**Metabolites of untreated P. falciparum 3D7-infected human red blood cells (second experiment)**

Human red blood cells infected with P. falciparum strain 3D7 were purified, left untreated and extracted in cold methanol. Polar metabolites were measured by reversed-phase LC-MS in negative ion mode. Host red-cell and parasite metabolites are measured together.

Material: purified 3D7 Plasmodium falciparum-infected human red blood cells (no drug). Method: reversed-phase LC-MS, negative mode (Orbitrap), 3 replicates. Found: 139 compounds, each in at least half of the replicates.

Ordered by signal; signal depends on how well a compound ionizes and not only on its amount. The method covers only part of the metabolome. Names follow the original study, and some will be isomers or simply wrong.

rank,molecule
1,Glutamic acid
2,dGTP or ATP
3,Lactic acid
4,Malic acid
5,Succinic acid or Methylmalonic acid
6,N-Carbamoylaspartic acid
7,UTP
8,Glutathione disulfide
9,Aspartic acid
10,NAD+
11,Glutathione
12,3-Phosphoglyceric acid
13,2-Oxoglutaric acid
14,Citric acid or Isocitric acid
15,Cytidine
16,Glycerol 3-phosphate
17,Hexose
18,Leucine
19,GTP
20,Hexose phosphate
21,UDP-glucose
22,Phenylalanine
23,dGDP or ADP
24,Glutamine
25,CTP
26,Isoleucine
27,Phosphoenolpyruvic acid
28,CDP-ethanolamine
29,6-Phosphogluconic acid
30,Valine
31,"Fructose 1,6-bisphosphate"
32,Hypoxanthine
33,4-Phosphopantothenic acid
34,Pro-Asp
35,Tyrosine
36,Maleic acid
37,UDP-N-acetylglucosamine
38,Ribose 5-phosphate
39,Sedoheptulose 1-phosphate or Sedoheptulose 7-phosphate
40,dTTP
41,UMP
42,NADP+
43,Gluconic acid
44,IMP
45,Methionine
46,dGMP or AMP
47,dATP
48,Tryptophan
49,Phosphoserine
50,GMP
51,GABA
52,Asparagine
53,Nicotinic acid mononucleotide
54,dCTP
55,NADPH
56,Dihydroxyacetone phosphate
57,UDP
58,Pipecolic acid
59,Ribose phosphate
60,Arginine
61,N-Acetylglutamic acid
62,Pyrophosphate
63,myo-Inositol
64,NMN
65,XMP
66,N-Acetylalanine
67,Threonine or Homoserine
68,Dihydroorotic acid
69,S-Adenosylhomocysteine
70,PRPP
71,CMP
72,UDP-glucuronic acid
73,Serine
74,Orotic acid
75,Gluconolactone
76,Glucose 1-phosphate
77,Hydroxyproline or Aminolevulinic acid
78,Histidine
79,4-Pyridoxic acid
80,Asp-Leu-Ser
81,Pro-Glu
82,GDP
83,Fumaric acid
84,Ribose
85,Pro-Glu-Glu
86,Pyridoxine
87,Lysine
88,Asp-Leu-His
89,Nicotinic acid
90,CDP
91,Folic acid
92,"Sedoheptulose 1,7-bisphosphate"
93,Pro-Val-Asn-Phe
94,Acetyl-CoA
95,Decanoyl-CoA
96,Val-Asp
97,His-Val-Asp-Asp
98,N-Acetylaspartic acid
99,Alanine or Sarcosine
100,Octulose phosphate
101,Guanine
102,Xanthosine
103,Thiamine pyrophosphate
104,Ser-Asp
105,dTDP
106,Thiamine
107,FAD
108,Ribulose 5-phosphate
109,N-Acetylglucosamine 1-phosphate or N-Acetylglucosamine 6-phosphate
110,dCMP
111,Octulose bisphosphate
112,ADP-glucose
113,NADH
114,Ser-Ile-Asp
115,Asp-Ala-Leu
116,N-Acetylornithine
117,Pro-Glu-Glu-Lys
118,Acetyllysine
119,CDP-choline
120,Myristoyl-CoA
121,N-Acetylglutamine
122,dCDP
123,Val-Asp-Pro-Val-Asn-Phe
124,Argininosuccinic acid
125,4-Phosphopantetheine
126,cAMP
127,Succinyl-CoA or Methylmalonyl-CoA
128,Leu-Asp
129,dTMP
130,dAMP
131,IDP
132,CoA
133,Acetylphosphate
134,S-Ribosylhomocysteine
135,FMN
136,Cystine
137,Pantetheine
138,Octanoyl-CoA
139,Thiamine monophosphate

Glutamate, ATP, lactate and malate dominate, with high glutathione and its disulfide reflecting the red cell's antioxidant capacity. Peak areas also depend on ionization efficiency, so the ranking is only approximate.